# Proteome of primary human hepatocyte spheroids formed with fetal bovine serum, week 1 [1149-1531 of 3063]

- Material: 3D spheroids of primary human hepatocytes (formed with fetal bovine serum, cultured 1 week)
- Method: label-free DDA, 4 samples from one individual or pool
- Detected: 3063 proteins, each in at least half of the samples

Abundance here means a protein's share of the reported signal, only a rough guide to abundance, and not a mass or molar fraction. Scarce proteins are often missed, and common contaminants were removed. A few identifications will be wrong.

CLTA [P09496]: 130 ppm; ARL1 [P40616]: 130 ppm; CISD2 [Q8N5K1]: 130 ppm; TXLNA [P40222]: 120 ppm, detected in 3 of 4; IMPDH2 [P12268]: 120 ppm; EIF4G1 [Q04637]: 120 ppm; CAPN5 [O15484]: 120 ppm; STX4 [Q12846]: 120 ppm; GALT [P07902]: 120 ppm; RAB8A [P61006]: 120 ppm; RBMX [P38159]: 120 ppm; RDX [P35241]: 120 ppm; GCN1 [Q92616]: 120 ppm; MCFD2 [Q8NI22]: 120 ppm; PSMB4 [P28070]: 120 ppm; GCLC [P48506]: 120 ppm; ITM2B [Q9Y287]: 120 ppm; CNN3 [Q15417]: 120 ppm; USO1 [O60763]: 120 ppm; EIF3G [O75821]: 120 ppm; RAD23B [P54727]: 120 ppm; TFAM [Q00059]: 120 ppm.
DDX5 [P17844]: 120 ppm; PNP [P00491]: 120 ppm; H2AZ2/H2AZ1 [Q71UI9]: 120 ppm, detected in 3 of 4; MRPS27 [Q92552]: 120 ppm; EIF3L [Q9Y262]: 120 ppm; PSMD13 [Q9UNM6]: 120 ppm; ELOC [Q15369]: 120 ppm; NUDT12 [Q9BQG2]: 120 ppm; RCN1 [Q15293]: 120 ppm; KARS1 [Q15046]: 120 ppm; AGXT2 [Q9BYV1]: 120 ppm; NRAS [P01111]: 120 ppm; STARD10 [Q9Y365]: 120 ppm; MTAP [Q13126]: 120 ppm; GFUS [Q13630]: 120 ppm; CSDE1 [O75534]: 120 ppm; VWA8 [A3KMH1]: 120 ppm; ALYREF [Q86V81]: 120 ppm; CTTN [Q14247]: 120 ppm; PRKAB2 [O43741]: 120 ppm; TMED4 [Q7Z7H5]: 120 ppm; NOMO2/NOMO3 [Q5JPE7]: 120 ppm.
PGAM5 [Q96HS1]: 120 ppm; PYGB [P11216]: 120 ppm; TSKU [Q8WUA8]: 120 ppm; ACOT9 [Q9Y305]: 120 ppm; FDX1 [P10109]: 120 ppm; NUDC [Q9Y266]: 120 ppm; ARPC5 [O15511]: 120 ppm; U2AF2 [P26368]: 120 ppm; PRKAA1 [Q13131]: 120 ppm; RNPEP [Q9H4A4]: 120 ppm; U2SURP [O15042]: 120 ppm; STAM [Q92783]: 120 ppm, detected in 2 of 4; FKBP4 [Q02790]: 120 ppm; SRPRA [P08240]: 120 ppm; MTARC1 [Q5VT66]: 120 ppm; IL18 [Q14116]: 120 ppm; EIF3E [P60228]: 120 ppm; YBX1 [P67809]: 120 ppm; IDH3A [P50213]: 120 ppm; GLRX5 [Q86SX6]: 120 ppm; PAICS [P22234]: 120 ppm; SERBP1 [Q8NC51]: 120 ppm.
SEC24D [O94855]: 120 ppm; CCDC90B [Q9GZT6]: 110 ppm; UBE2K [P61086]: 110 ppm; PSMD3 [O43242]: 110 ppm; EIF3B [P55884]: 110 ppm; SEPHS2 [Q99611]: 110 ppm; ARHGAP1 [Q07960]: 110 ppm; GHITM [Q9H3K2]: 110 ppm; GSS [P48637]: 110 ppm; ATP2A2 [P16615]: 110 ppm; STRAP [Q9Y3F4]: 110 ppm; HMGCS1 [Q01581]: 110 ppm; FLII [Q13045]: 110 ppm; ARMT1 [Q9H993]: 110 ppm; AP1M1 [Q9BXS5]: 110 ppm; SLIRP [Q9GZT3]: 110 ppm; ILVBL [A1L0T0]: 110 ppm; AMACR [Q9UHK6]: 110 ppm; TBRG4 [Q969Z0]: 110 ppm; DDB1 [Q16531]: 110 ppm; DHX15 [O43143]: 110 ppm; NDUFB1 [O75438]: 110 ppm.
HPGD [P15428]: 110 ppm; EIF2B4 [Q9UI10]: 110 ppm; SNRPB/SNRPN [P14678]: 110 ppm; GMPPA [Q96IJ6]: 110 ppm; AGT [P01019]: 110 ppm; FECH [P22830]: 110 ppm; TOMM20 [Q15388]: 110 ppm; SQSTM1 [Q13501]: 110 ppm; MT-CO1 [P00395]: 110 ppm; MARS1 [P56192]: 110 ppm; ACP1 [P24666]: 110 ppm; TIMM8A [O60220]: 110 ppm; TMBIM6 [P55061]: 110 ppm; EHD1 [Q9H4M9]: 110 ppm; NDUFB8 [O95169]: 110 ppm; USP14 [P54578]: 110 ppm; RANBP1 [P43487]: 110 ppm; PREB [Q9HCU5]: 110 ppm; ABCC6 [O95255]: 110 ppm; AMT [P48728]: 110 ppm; SFN [P31947]: 110 ppm; HNRNPAB [Q99729]: 110 ppm.
FKBP5 [Q13451]: 110 ppm; HDHD5 [Q9BXW7]: 110 ppm; FARSB [Q9NSD9]: 110 ppm; DAZAP1 [Q96EP5]: 110 ppm; HNRNPDL [O14979]: 110 ppm; ABCE1 [P61221]: 110 ppm; LYPLAL1 [Q5VWZ2]: 110 ppm; SLC2A2 [P11168]: 110 ppm; SEC24C [P53992]: 110 ppm; MOV10 [Q9HCE1]: 110 ppm; SNRPE [P62304]: 110 ppm; IPO4 [Q8TEX9]: 110 ppm, detected in 3 of 4; NDUFS8 [O00217]: 110 ppm, detected in 3 of 4; AIMP2 [Q13155]: 110 ppm; SRP54 [P61011]: 110 ppm; CPQ [Q9Y646]: 110 ppm; IPO5 [O00410]: 110 ppm; RPL32 [P62910]: 110 ppm; APOH [P02749]: 110 ppm; S100A11 [P31949]: 110 ppm; KPNA3 [O00505]: 110 ppm; RMDN2 [Q96LZ7]: 110 ppm.
NDUFB3 [O43676]: 100 ppm; TMEM33 [P57088]: 100 ppm; SEC11C [Q9BY50]: 100 ppm; ATP6V1A [P38606]: 100 ppm; NUCB2 [P80303]: 100 ppm; SNU13 [P55769]: 100 ppm; LETM1 [O95202]: 100 ppm; FUOM [A2VDF0]: 100 ppm; CEACAM1 [P13688]: 100 ppm; SERPINC1 [P01008]: 100 ppm; PLOD2 [O00469]: 100 ppm; APOOL [Q6UXV4]: 100 ppm; AFMID [Q63HM1]: 100 ppm; ABCA6 [Q8N139]: 100 ppm; GLYCTK [Q8IVS8]: 100 ppm; ARL6IP1 [Q15041]: 100 ppm; PSMC4 [P43686]: 100 ppm; HNRNPH3 [P31942]: 100 ppm; UGT2A3 [Q6UWM9]: 100 ppm; LPP [Q93052]: 100 ppm; NIT1 [Q86X76]: 100 ppm; GNMT [Q14749]: 100 ppm.
RAP2C/RAP2A [Q9Y3L5]: 100 ppm; GMFB [P60983]: 100 ppm; CPNE3 [O75131]: 100 ppm; MACROD1 [Q9BQ69]: 100 ppm; UMPS [P11172]: 100 ppm; MRPS2 [Q9Y399]: 100 ppm; SRP68 [Q9UHB9]: 100 ppm; NDUFA8 [P51970]: 100 ppm; COQ6 [Q9Y2Z9]: 100 ppm; SNAP29 [O95721]: 100 ppm, detected in 2 of 4; NDUFB10 [O96000]: 99 ppm; NDUFS6 [O75380]: 99 ppm; SEC11A [P67812]: 99 ppm; SYNJ2BP [P57105]: 99 ppm; FAM114A1 [Q8IWE2]: 99 ppm; RHOA [P61586]: 99 ppm; TXNL1 [O43396]: 98 ppm; NDUFS4 [O43181]: 98 ppm, detected in 3 of 4; SCRIB [Q14160]: 98 ppm; PDCD6 [O75340]: 98 ppm; EIF4A3 [P38919]: 98 ppm; RSU1 [Q15404]: 97 ppm.
HNRNPH2 [P55795]: 97 ppm; PSMC2 [P35998]: 97 ppm; RBM25 [P49756]: 97 ppm; VAT1 [Q99536]: 96 ppm; HARS1 [P12081]: 96 ppm; PRRC1 [Q96M27]: 96 ppm; HACL1 [Q9UJ83]: 96 ppm; RPS15 [P62841]: 96 ppm; LRP1 [Q07954]: 96 ppm; CTSH [P09668]: 96 ppm; SEC24A [O95486]: 96 ppm; TBL2 [Q9Y4P3]: 95 ppm; GOLGB1 [Q14789]: 95 ppm; HEXA [P06865]: 95 ppm; RAB18 [Q9NP72]: 95 ppm; APLP2 [Q06481]: 94 ppm; NOP56 [O00567]: 94 ppm; NMT1 [P30419]: 94 ppm; PSMB8 [P28062]: 94 ppm; SUCLA2 [Q9P2R7]: 94 ppm; HNRNPUL2 [Q1KMD3]: 94 ppm; NSUN2 [Q08J23]: 94 ppm.
RMDN1 [Q96DB5]: 94 ppm; CLTB [P09497]: 94 ppm; EIF5B [O60841]: 94 ppm; CYP51A1 [Q16850]: 94 ppm; SDCBP [O00560]: 93 ppm; SELENOO [Q9BVL4]: 93 ppm; PRPF19 [Q9UMS4]: 93 ppm; EIF2AK2 [P19525]: 93 ppm; PRKAR1A [P10644]: 93 ppm; OSTF1 [Q92882]: 92 ppm; CTNNA2 [P26232]: 92 ppm, detected in 2 of 4; MT-ATP8 [P03928]: 92 ppm; ITGA5 [P08648]: 92 ppm; XYLB [O75191]: 92 ppm; GGACT [Q9BVM4]: 92 ppm, detected in 3 of 4; ACTR1A [P61163]: 92 ppm; CNP [P09543]: 92 ppm; ACAD10 [Q6JQN1]: 92 ppm; EIF3D [O15371]: 91 ppm; SPCS3 [P61009]: 91 ppm; CALU [O43852]: 91 ppm; SULT1A3/SULT1A4 [P0DMM9]: 91 ppm.
KNG1 [P01042]: 91 ppm; ELAVL1 [Q15717]: 91 ppm; RCC1 [P18754]: 91 ppm; KTN1 [Q86UP2]: 91 ppm; LHPP [Q9H008]: 91 ppm, detected in 3 of 4; NUDT21 [O43809]: 91 ppm; BIN1 [O00499]: 91 ppm; THNSL1 [Q8IYQ7]: 90 ppm; MTX1 [Q13505]: 90 ppm; AP2A1 [O95782]: 90 ppm; CLIP1 [P30622]: 90 ppm; NAXE [Q8NCW5]: 90 ppm; SRSF1 [Q07955]: 90 ppm; CRTAP [O75718]: 90 ppm; EIF3J [O75822]: 90 ppm; VIL1 [P09327]: 89 ppm; SNRPD1 [P62314]: 89 ppm; FAF2 [Q96CS3]: 89 ppm; IARS1 [P41252]: 89 ppm; ME1 [P48163]: 89 ppm; RMDN3 [Q96TC7]: 89 ppm; SRM [P19623]: 89 ppm.
STT3B [Q8TCJ2]: 88 ppm; PGPEP1 [Q9NXJ5]: 88 ppm; AIMP1 [Q12904]: 88 ppm; NUBPL [Q8TB37]: 88 ppm, detected in 3 of 4; CCDC47 [Q96A33]: 88 ppm; CNPY2 [Q9Y2B0]: 88 ppm; ACSF3 [Q4G176]: 88 ppm; CRK [P46108]: 88 ppm; RALB [P11234]: 88 ppm; CROCC [Q5TZA2]: 88 ppm, detected in 3 of 4; COL18A1 [P39060]: 88 ppm; SERPING1 [P05155]: 87 ppm; USP24 [Q9UPU5]: 87 ppm, detected in 3 of 4; TRAM1 [Q15629]: 87 ppm; DST [Q03001]: 87 ppm, detected in 3 of 4; OGDHL [Q9ULD0]: 87 ppm; EIF4B [P23588]: 87 ppm; SCARB1 [Q8WTV0]: 87 ppm; TXN2 [Q99757]: 86 ppm; EXOC2 [Q96KP1]: 86 ppm, detected in 2 of 4; CAPN2 [P17655]: 86 ppm; THEM6 [Q8WUY1]: 86 ppm.
DNAJB11 [Q9UBS4]: 86 ppm; EMC1 [Q8N766]: 85 ppm; PSMD14 [O00487]: 85 ppm; SEL1L [Q9UBV2]: 85 ppm; GALNT2 [Q10471]: 85 ppm; EIF3K [Q9UBQ5]: 85 ppm; SLCO1B1 [Q9Y6L6]: 85 ppm; HNRNPUL1 [Q9BUJ2]: 85 ppm; PRPS1 [P60891]: 85 ppm; CLPP [Q16740]: 85 ppm; TIGAR [Q9NQ88]: 85 ppm, detected in 3 of 4; KCMF1 [Q9P0J7]: 85 ppm; PICALM [Q13492]: 84 ppm; SBDS [Q9Y3A5]: 84 ppm; RALY [Q9UKM9]: 84 ppm; EIF1AX/EIF1AY [P47813]: 84 ppm; CBX3 [Q13185]: 84 ppm; CYP4F11 [Q9HBI6]: 84 ppm; SAMM50 [Q9Y512]: 84 ppm; SGPL1 [O95470]: 84 ppm; RBM8A [Q9Y5S9]: 84 ppm; FGGY [Q96C11]: 83 ppm.
PRCP [P42785]: 83 ppm; NARS1 [O43776]: 83 ppm; PABPC4 [Q13310]: 83 ppm; PSMD5 [Q16401]: 83 ppm; PSMD4 [P55036]: 83 ppm; RETREG3 [Q86VR2]: 83 ppm; PKP2 [Q99959]: 83 ppm; CLIC4 [Q9Y696]: 83 ppm; MRE11 [P49959]: 82 ppm, detected in 3 of 4; C4BPA [P04003]: 82 ppm; TNPO1 [Q92973]: 82 ppm; DUSP3 [P51452]: 82 ppm; TMEM43 [Q9BTV4]: 82 ppm; THOP1 [P52888]: 82 ppm; LPCAT3 [Q6P1A2]: 82 ppm; DDRGK1 [Q96HY6]: 82 ppm; SLC37A4 [O43826]: 82 ppm; ME2 [P23368]: 82 ppm; HLA-B [P01889]: 82 ppm; STAT1 [P42224]: 82 ppm; ADSS2 [P30520]: 82 ppm; NLN [Q9BYT8]: 81 ppm.
ABCB1 [P08183]: 81 ppm; MRPS9 [P82933]: 81 ppm; MANF [P55145]: 81 ppm; LPGAT1 [Q92604]: 81 ppm; SDF2L1 [Q9HCN8]: 81 ppm; CDH1 [P12830]: 80 ppm; IFITM3 [Q01628]: 80 ppm; BAIAP2L1 [Q9UHR4]: 80 ppm; ALG2 [Q9H553]: 80 ppm; GBA1 [P04062]: 80 ppm; HSPH1 [Q92598]: 80 ppm; PRPF8 [Q6P2Q9]: 80 ppm; SERPINA3 [P01011]: 80 ppm; KPNA1 [P52294]: 80 ppm; GPX1 [P07203]: 79 ppm; PARVA [Q9NVD7]: 79 ppm; GORASP2 [Q9H8Y8]: 79 ppm; EHD4 [Q9H223]: 79 ppm; NPEPPS [P55786]: 79 ppm; RSL1D1 [O76021]: 79 ppm; MAIP1 [Q8WWC4]: 79 ppm; SLC25A18 [Q9H1K4]: 78 ppm.
TPD52L2 [O43399]: 78 ppm; ATPAF2 [Q8N5M1]: 78 ppm; FUCA1 [P04066]: 78 ppm; SUGT1 [Q9Y2Z0]: 78 ppm; UBE2I [P63279]: 78 ppm; TRMT10C [Q7L0Y3]: 78 ppm; CD151 [P48509]: 78 ppm; CAPRIN1 [Q14444]: 78 ppm; CACYBP [Q9HB71]: 77 ppm; TPMT [P51580]: 77 ppm; OXSR1 [O95747]: 77 ppm; EEF1A2 [Q05639]: 77 ppm; LRRC47 [Q8N1G4]: 77 ppm; TRA2B [P62995]: 77 ppm; NAPRT [Q6XQN6]: 77 ppm; UROC1 [Q96N76]: 77 ppm; SRP9 [P49458]: 77 ppm; ALCAM [Q13740]: 77 ppm; BPNT1 [O95861]: 76 ppm; PLS1 [Q14651]: 76 ppm; NSF [P46459]: 76 ppm; NDUFA2 [O43678]: 76 ppm.
TFRC [P02786]: 76 ppm; CASK [O14936]: 76 ppm; MRPS22 [P82650]: 76 ppm; SARS2 [Q9NP81]: 75 ppm; PTPN11 [Q06124]: 75 ppm; SNX3 [O60493]: 75 ppm; LIPA [P38571]: 75 ppm; NAP1L4 [Q99733]: 75 ppm; OPLAH [O14841]: 75 ppm; HMOX2 [P30519]: 75 ppm; SEC63 [Q9UGP8]: 75 ppm; PUF60 [Q9UHX1]: 75 ppm; RPL36 [Q9Y3U8]: 75 ppm; SCFD1 [Q8WVM8]: 75 ppm; DBNL [Q9UJU6]: 75 ppm; TMX1 [Q9H3N1]: 75 ppm; DIAPH1 [O60610]: 75 ppm; MYLK [Q15746]: 75 ppm; NAXD [Q8IW45]: 74 ppm; TP53I3 [Q53FA7]: 74 ppm; EFTUD2 [Q15029]: 74 ppm; FAM98A [Q8NCA5]: 74 ppm.
CDV3 [Q9UKY7]: 74 ppm; IPO7 [O95373]: 74 ppm; CCAR2 [Q8N163]: 74 ppm; STAT3 [P40763]: 74 ppm; SCO1 [O75880]: 74 ppm; TPD52 [P55327]: 74 ppm; LCP1 [P13796]: 74 ppm; CHCHD4 [Q8N4Q1]: 74 ppm; DHRS4L2 [Q6PKH6]: 74 ppm, detected in 2 of 4.